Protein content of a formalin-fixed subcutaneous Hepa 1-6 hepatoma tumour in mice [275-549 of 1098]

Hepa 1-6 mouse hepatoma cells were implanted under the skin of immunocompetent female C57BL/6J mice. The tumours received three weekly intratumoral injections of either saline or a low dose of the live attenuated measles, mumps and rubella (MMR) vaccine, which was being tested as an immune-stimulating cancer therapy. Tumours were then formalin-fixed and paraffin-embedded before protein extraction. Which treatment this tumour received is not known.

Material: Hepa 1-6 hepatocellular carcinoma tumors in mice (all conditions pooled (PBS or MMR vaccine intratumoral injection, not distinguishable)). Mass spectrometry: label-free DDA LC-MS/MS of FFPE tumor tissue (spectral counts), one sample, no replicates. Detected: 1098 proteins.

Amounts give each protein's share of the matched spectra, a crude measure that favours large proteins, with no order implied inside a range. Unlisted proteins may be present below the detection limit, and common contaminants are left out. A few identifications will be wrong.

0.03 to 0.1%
Gene name,Protein name
Aacs,Acetoacetyl-CoA synthetase
Aars1,"Alanine--tRNA ligase, cytoplasmic"
Abce1,ATP-binding cassette sub-family E member 1
Acads,"Short-chain specific acyl-CoA dehydrogenase, mitochondrial"
Acsl1,Long-chain-fatty-acid--CoA ligase 1
Actr1a,Alpha-centractin
Afp,Alpha-fetoprotein
Akr1a1,Aldo-keto reductase family 1 member A1
Aldh18a1,Delta-1-pyrroline-5-carboxylate synthase
Aldh1a1,Aldehyde dehydrogenase 1A1
Aldh9a1,4-trimethylaminobutyraldehyde dehydrogenase
Anpep,Aminopeptidase N
Ap1b1,AP-1 complex subunit beta-1
Ap3b1,AP-3 complex subunit beta-1
Apoe,Apolipoprotein E
Aprt,Adenine phosphoribosyltransferase
Arf1,ADP-ribosylation factor 1
Arf4,ADP-ribosylation factor 4
Arhgap1,Rho GTPase-activating protein 1
Arpc4,Actin-related protein 2/3 complex subunit 4
Ass1,Argininosuccinate synthase
Atp1a1,Sodium/potassium-transporting ATPase subunit alpha-1
Atp2a2,Sarcoplasmic/endoplasmic reticulum calcium ATPase 2
Atp5f1c,"ATP synthase F(1) complex subunit gamma, mitochondrial"
Atp5pb,"ATP synthase peripheral stalk subunit b, mitochondrial"
Cad,Multifunctional protein CAD
Calm1,Calmodulin-1
Capn1,Calpain-1 catalytic subunit
Capn2,Calpain-2 catalytic subunit
Cbr1,Carbonyl reductase [NADPH] 1
Cdh17,Cadherin-17
Chil3,Chitinase-like protein 3
Cnn3,Calponin-3
Col1a1,Collagen alpha-1(I) chain
Col1a2,Collagen alpha-2(I) chain
Col6a5,Collagen alpha-5(VI) chain
Copb2,Coatomer subunit beta'
Copg1,Coatomer subunit gamma-1
Coro7,Coronin-7
Cotl1,Coactosin-like protein
Ctps1,CTP synthase 1
Ctsd,Cathepsin D
Ctss,Cathepsin S
Ctsz,Cathepsin Z
Cyfip1,Cytoplasmic FMR1-interacting protein 1
Cyrib,CYFIP-related Rac1 interactor B
Dbnl,Drebrin-like protein
Ddb1,DNA damage-binding protein 1
Ddx1,ATP-dependent RNA helicase DDX1
Ddx17,Probable ATP-dependent RNA helicase DDX17
Ddx21,Nucleolar RNA helicase 2
Dld,"Dihydrolipoyl dehydrogenase, mitochondrial"
Dnm1l,Dynamin-1-like protein
Dnm2,Dynamin-2
Dtx3l,E3 ubiquitin-protein ligase DTX3L
Ear1,Eosinophil cationic protein 1
Ear6,Ear6 protein
Eef1b,Elongation factor 1-beta
Eef1d,Elongation factor 1-delta
Efhd2,EF-hand domain-containing protein D2
Eftud2,116 kDa U5 small nuclear ribonucleoprotein component
Ehd1,EH domain-containing protein 1
Eif2s3x,"Eukaryotic translation initiation factor 2 subunit 3, X-linked"
Eif3c,Eukaryotic translation initiation factor 3 subunit C
Eif3d,Eukaryotic translation initiation factor 3 subunit D
Eif3l,Eukaryotic translation initiation factor 3 subunit L
Eif4a3,Eukaryotic initiation factor 4A-III
Eif4e,Eukaryotic translation initiation factor 4E
Eif4g1,Eukaryotic translation initiation factor 4 gamma 1
Eif4g2,Eukaryotic translation initiation factor 4 gamma 2
Eif5a,Eukaryotic translation initiation factor 5A-1
Erap1,Endoplasmic reticulum aminopeptidase 1
Esd,S-formylglutathione hydrolase
Etf1,Eukaryotic peptide chain release factor subunit 1
Etfa,"Electron transfer flavoprotein subunit alpha, mitochondrial"
Etfb,Electron transfer flavoprotein subunit beta
Ewsr1,RNA-binding protein EWS
FAM120A,Constitutive coactivator of PPAR-gamma-like protein 1
Farsb,Phenylalanine--tRNA ligase beta subunit
Fbl,rRNA 2'-O-methyltransferase fibrillarin
Fermt3,Fermitin family homolog 3
Fh,"Fumarate hydratase, mitochondrial"
Flnc,Filamin-C
Fus,RNA-binding protein FUS
Galk1,Galactokinase
Gars1,Glycine--tRNA ligase
Gbp7,Guanylate-binding protein 7
Gcn1,Stalled ribosome sensor GCN1
Gdi1,Rab GDP dissociation inhibitor alpha
Glg1,Golgi apparatus protein 1
Glrx3,Glutaredoxin-3
Gnai2,Guanine nucleotide-binding protein G(i) subunit alpha-2
Gnas,Guanine nucleotide-binding protein G(s) subunit alpha isoforms XLas
Got1,"Aspartate aminotransferase, cytoplasmic"
Gpd2,"Glycerol-3-phosphate dehydrogenase, mitochondrial"
Gstm1,Glutathione S-transferase Mu 1
Gstp1,Glutathione S-transferase P 1
Gtf2i,General transcription factor II-I
H2-Ab1,"H-2 class II histocompatibility antigen, A-F beta chain"
H3c1,Histone H3.1
Hadha,"Trifunctional enzyme subunit alpha, mitochondrial"
Hars1,"Histidine--tRNA ligase, cytoplasmic"
HC,MAb 110 heavy chain
Hexa,Beta-hexosaminidase subunit alpha
Hint1,Adenosine 5'-monophosphoramidase HINT1
Hk3,Hexokinase-3
Hmgb1,High mobility group protein B1
Hnrnpul1,Heterogeneous nuclear ribonucleoprotein U-like protein 1
Hnrnpul2,Heterogeneous nuclear ribonucleoprotein U-like protein 2
Hsd17b4,Peroxisomal multifunctional enzyme type 2
Hspa4,Heat shock 70 kDa protein 4
Hyou1,Hypoxia up-regulated protein 1
Iars1,"Isoleucine--tRNA ligase, cytoplasmic"
Ifi204,Interferon-activable protein 204
Ifi211,Interferon-activable protein 211
Ifi47,GTP-binding protein
Immt,MICOS complex subunit Mic60
Irgm1,Immunity-related GTPase family M protein 1
Itgam,Integrin alpha-M
Itgax,Integrin alpha-X
Itgb1,Integrin beta-1
Itgb2,Integrin beta-2
Kars1,Lysine--tRNA ligase
Kctd12,BTB/POZ domain-containing protein KCTD12
Larp1,La-related protein 1
Lbr,Delta(14)-sterol reductase LBR
Lpp,Lipoma-preferred partner homolog
Lrp1,Prolow-density lipoprotein receptor-related protein 1
Lrrc59,Leucine-rich repeat-containing protein 59
Ltf,Lactotransferrin
Lum,Lumican
Macroh2a1,Core histone macro-H2A.1
Map4,Microtubule-associated protein 4
Mat2a,S-adenosylmethionine synthase isoform type-2
Matr3,Matrin-3
Mcm3,DNA replication licensing factor MCM3
Mcm5,DNA replication licensing factor MCM5
Mcpt4,Mast cell protease 4
Mdh1,"Malate dehydrogenase, cytoplasmic"
Mta2,Metastasis-associated protein MTA2
Mthfd1,"C-1-tetrahydrofolate synthase, cytoplasmic"
Mvp,Major vault protein
Myadm,Myeloid-associated differentiation marker
Myl6,Myosin light polypeptide 6
Myo1g,Unconventional myosin-Ig
Naca,Nascent polypeptide-associated complex subunit alpha
Nap1l1,Nucleosome assembly protein 1-like 1
Ndufs1,"NADH-ubiquinone oxidoreductase 75 kDa subunit, mitochondrial"
Ndufv1,"NADH dehydrogenase [ubiquinone] flavoprotein 1, mitochondrial"
Nedd4,E3 ubiquitin-protein ligase NEDD4
Ngp,Neutrophilic granule protein
Nid1,Nidogen-1
Nme2,Nucleoside diphosphate kinase B
Nmi,N-myc-interactor
Nop56,Nucleolar protein 56
Nsf,Vesicle-fusing ATPase
Numa1,Nuclear mitotic apparatus protein 1
Nup155,Nuclear pore complex protein Nup155
Pafah1b1,Platelet-activating factor acetylhydrolase IB subunit beta
Pdhb,"Pyruvate dehydrogenase E1 component subunit beta, mitochondrial"
Pdia6,Protein disulfide-isomerase A6
Pdlim1,PDZ and LIM domain protein 1
Pebp1,Phosphatidylethanolamine-binding protein 1
Pgls,6-phosphogluconolactonase
Phb1,Prohibitin 1
Pitrm1,"Presequence protease, mitochondrial"
Plod3,Multifunctional procollagen lysine hydroxylase and glycosyltransferase LH3
Ppp1ca,Serine/threonine-protein phosphatase PP1-alpha catalytic subunit
Ppp2ca,Serine/threonine-protein phosphatase 2A catalytic subunit alpha isoform
Ppp2r1a,Serine/threonine-protein phosphatase 2A 65 kDa regulatory subunit A alpha isoform
Prg2,Bone marrow proteoglycan
Prkar1a,cAMP-dependent protein kinase type I-alpha regulatory subunit
Prkcd,Protein kinase C delta type
Psat1,Phosphoserine aminotransferase
Psma5,Proteasome subunit alpha type-5
Psma6,Proteasome subunit alpha type-6
Psma7,Proteasome subunit alpha type-7
Psmb1,Proteasome subunit beta type-1
Psmb10,Proteasome subunit beta type-10
Psmb8,Proteasome subunit beta type-8
Psmc2,26S proteasome regulatory subunit 7
Psmd12,26S proteasome non-ATPase regulatory subunit 12
Psmd13,26S proteasome non-ATPase regulatory subunit 13
Psme2,Proteasome activator complex subunit 2
Pygb,"Glycogen phosphorylase, brain form"
Rab2a,Ras-related protein Rab-2A
Rab5c,Ras-related protein Rab-5C
Rab6a,Ras-related protein Rab-6A
Rab8a,Ras-related protein Rab-8A
Rac2,Ras-related C3 botulinum toxin substrate 2
Ran,GTP-binding nuclear protein Ran
Rbbp4,Histone-binding protein RBBP4
Rbm14,RNA-binding protein 14
Rbm39,RNA-binding protein 39
Rhoc,Rho-related GTP-binding protein RhoC
Rnpep,Aminopeptidase B
Rpl10,Large ribosomal subunit protein uL16
Rpl10a,Large ribosomal subunit protein uL1
Rpl13,Large ribosomal subunit protein eL13
Rpl13a,Large ribosomal subunit protein uL13
Rpl14,Large ribosomal subunit protein eL14
Rpl18,Large ribosomal subunit protein eL18
Rpl23,Large ribosomal subunit protein uL14
Rpl24,Large ribosomal subunit protein eL24
Rpl30,Large ribosomal subunit protein eL30
Rpl6,Large ribosomal subunit protein eL6
Rpl7,Large ribosomal subunit protein uL30
Rpl7a,Large ribosomal subunit protein eL8
Rpl9,Large ribosomal subunit protein uL6
Rplp0,Large ribosomal subunit protein uL10
Rplp2,Large ribosomal subunit protein P2
Rps11,Small ribosomal subunit protein uS17
Rps12,Small ribosomal subunit protein eS12
Rps14,Small ribosomal subunit protein uS11
Rps15a,Small ribosomal subunit protein uS8
Rps18,Small ribosomal subunit protein uS13
Rps19,Small ribosomal subunit protein eS19
Rps2,Small ribosomal subunit protein uS5
Rps26,Small ribosomal subunit protein eS26
Rps27a,Ubiquitin-ribosomal protein eS31 fusion protein
Rps4x,Small ribosomal subunit protein eS4
Rps5,Small ribosomal subunit protein uS7
Rps6,Small ribosomal subunit protein eS6
Rps7,Small ribosomal subunit protein eS7
Rps9,Small ribosomal subunit protein uS4
Rtcb,RNA-splicing ligase RtcB homolog
S100a11,Protein S100-A11
S100a9,Protein S100-A9
Sars1,"Serine--tRNA ligase, cytoplasmic"
Sec23b,Protein transport protein Sec23B
Septin2,Septin-2
Septin7,Septin-7
Septin9,Septin-9
Serpinb1a,Leukocyte elastase inhibitor A
Serpinb6,Serpin B6
Set,Protein SET
Sf3b1,Splicing factor 3B subunit 1
Sf3b2,Splicing factor 3B subunit 2
Sf3b3,Splicing factor 3B subunit 3
Shmt2,"Serine hydroxymethyltransferase, mitochondrial"
Slc25a12,"Electrogenic aspartate/glutamate antiporter SLC25A12, mitochondrial"
Slc25a3,Solute carrier family 25 member 3
Smarca4,SWI/SNF-related matrix-associated actin-dependent regulator of chromatin subfamily A member 4
Snrnp70,U1 small nuclear ribonucleoprotein 70 kDa
Snrpd3,Small nuclear ribonucleoprotein Sm D3
Snx1,Sorting nexin-1
Snx2,Sorting nexin-2
Spr,Sepiapterin reductase
Sri,Sorcin
Srp72,Signal recognition particle subunit SRP72
Srrm2,Serine/arginine repetitive matrix protein 2
Syncrip,Heterogeneous nuclear ribonucleoprotein Q
Thy1,Thy-1 membrane glycoprotein
Tjp1,Tight junction protein 1
Tmem43,Transmembrane protein 43
Tmpo,"Lamina-associated polypeptide 2, isoforms beta/delta/epsilon/gamma"
Tnc,Tenascin
Tpp2,Tripeptidyl-peptidase 2
Tpr,Nucleoprotein TPR
Trap1,"Heat shock protein 75 kDa, mitochondrial"
Tubb4b,Tubulin beta-4B chain
Tubb6,Tubulin beta-6 chain
Twf1,Twinfilin-1
Txndc5,Thioredoxin domain-containing protein 5
Txnrd1,"Thioredoxin reductase 1, cytoplasmic"
U2af2,Splicing factor U2AF 65 kDa subunit
Ugdh,UDP-glucose 6-dehydrogenase
Uqcrc1,"Cytochrome b-c1 complex subunit 1, mitochondrial"
Uqcrc2,"Cytochrome b-c1 complex subunit 2, mitochondrial"
Usp5,Ubiquitin carboxyl-terminal hydrolase 5
Vasp,Vasodilator-stimulated phosphoprotein
Vdac1,Non-selective voltage-gated ion channel VDAC1
Vdac2,Non-selective voltage-gated ion channel VDAC2
Xpo1,Exportin-1
Ywhag,14-3-3 protein gamma